# hisF Imidazole glycerol phosphate synthase subunit HisF in Pseudomonas putida

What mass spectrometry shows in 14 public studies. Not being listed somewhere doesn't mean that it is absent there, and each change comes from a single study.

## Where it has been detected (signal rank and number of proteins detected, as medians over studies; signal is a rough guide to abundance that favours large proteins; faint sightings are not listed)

cultured cells [no. 860 of 2100 (13 studies, middle half 770 to 940)]

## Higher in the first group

Pseudomonas putida KT2440 CRISPRi strains engineered for isoprenol production | CRISPRi PP_0368+PP_0751+PP_0812 vs control strain | 1.7-fold (n=3)
Pseudomonas putida KT2440 CRISPRi strains engineered for isoprenol production | CRISPRi PP_0368+PP_0751+PP_0813 vs control strain | 1.8-fold (n=3)
Pseudomonas putida KT2440 CRISPRi strains engineered for isoprenol production | CRISPRi PP_0368+PP_0751+PP_4189 vs control strain | 1.8-fold (n=3)
Pseudomonas putida KT2440 CRISPRi strains engineered for isoprenol production | CRISPRi PP_0368+PP_0812+PP_0814 vs control strain | 1.9-fold (n=3); this study has 3 more such comparisons
genome-reduced Pseudomonas putida KT2440 SEM1.4 cells grown on acetate minimal medium | acetate-evolved clone vs parental strain, both grown in 100 mM acetate | 3.4-fold (n=4)
genome-reduced Pseudomonas putida KT2440 SEM1.4 cells grown on acetate minimal medium | gacA E197K and fabB L77P double mutant vs parental strain, both grown in 100 mM acetate | 3.8-fold (n=4)

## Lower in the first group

Pseudomonas putida KT2440 wild-type strain cultures | acetate vs glucose as carbon source | 3-fold (n=3)
Pseudomonas putida KT2440 wild-type cells carrying plasmid pTE518 | 2 g/L isoprenol vs glucose | 5-fold (n=2)
Pseudomonas putida KT2440 CRISPRi strains engineered for isoprenol production | CRISPRi PP_0368+PP_0528+PP_0812 vs control strain | 1.5-fold (n=3)
Pseudomonas putida KT2440 cells | 50 uM PQQ vs DMSO, start-phase culture | 1.6-fold (n=4)